== Arabidopsis thaliana NFD3 (Small ribosomal subunit protein uS11m) ==

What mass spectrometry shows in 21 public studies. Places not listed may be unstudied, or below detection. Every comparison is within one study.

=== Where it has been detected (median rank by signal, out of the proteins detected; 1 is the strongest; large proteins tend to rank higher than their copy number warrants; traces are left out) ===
• embryo	#560 of 1900 (1 study)
• whole plant	#2000 of 7700 (2 studies, 1700 to 2400)
• mature pollen	#1400 of 3700 (1 study)
• cell suspension culture	#2300 of 4800 (1 study)
• seedling	#3300 of 5800 (7 studies, 1300 to 4000)
• root	#4200 of 6600 (5 studies, 1400 to 4600)

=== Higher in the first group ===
• ciaf1-1 mutant vs wild type Col-0 [leaves of mature rosette of Arabidopsis thaliana]: 1.5x (n=2)
• lon1-1 mutant vs wild type Col-0 [8-day-old dark-grown seedlings of Arabidopsis thaliana]: 1.7x (n=3)
• nitrogen starvation vs control with nitrogen [Arabidopsis thaliana Col-0 plants]: 1.6x (n=4)
• nitrogen starvation vs control with nitrogen, in atg5 knockout [Arabidopsis thaliana plants]: 2.2x (n=4)

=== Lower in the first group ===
• Cvi-0 vs Col-0, freshly harvested seeds, monosomal fraction [seeds of Arabidopsis thaliana accession Cvi-0 vs seeds of Arabidopsis thaliana accession Col-0]: quantified only in Col FH mono (n=3)
• 24 h white light vs 0 h (etiolated) [whole seedlings of Arabidopsis thaliana Col-0 grown 3 days in the dark]: 1.5x (n=3)
• 48 h white light vs 0 h (etiolated) [whole seedlings of Arabidopsis thaliana Col-0 grown 3 days in the dark]: 2x (n=3)
• 72 h white light vs 0 h (etiolated) [whole seedlings of Arabidopsis thaliana Col-0 grown 3 days in the dark]: 3.3x (n=3)
• carbon starvation vs control with carbon, in atg5 knockout [Arabidopsis thaliana plants]: 1.6x (n=4)

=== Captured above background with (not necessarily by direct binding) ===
• mtIF3-HA pull-down vs wild-type control pull-down [anti-HA pull-downs from mitochondria purified from Arabidopsis thaliana]: 5.9x (n=2)
• TurboID-ROP6 pull-down vs TurboID-YFP alone, both IAA-treated [streptavidin pull-downs from 7-day-old Arabidopsis thaliana seedlings expressing TurboID-Venus-ROP6 vs streptavidin pull-downs from 7-day-old Arabidopsis thaliana seedlings expressing TurboID-YFP]: 6.5x (n=3)